== gsto2 (Glutathione S-transferase omega), Xenopus tropicalis ==

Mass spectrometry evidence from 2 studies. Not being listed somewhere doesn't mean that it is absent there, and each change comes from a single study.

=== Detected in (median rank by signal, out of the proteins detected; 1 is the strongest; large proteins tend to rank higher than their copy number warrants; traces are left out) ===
embryo	rank 360 of 1900 (1 study)
back skin	rank 590 of 2100 (1 study)
toe tip with claw	rank 740 of 2100 (1 study)
toe tip	rank 910 of 2300 (1 study)

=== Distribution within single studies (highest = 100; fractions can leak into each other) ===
back skin 100, toe tip with claw 73, toe tip 41

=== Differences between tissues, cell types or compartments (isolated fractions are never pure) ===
clawless outer toe tips vs back skin [Xenopus tropicalis]: 2.6× lower (n=3)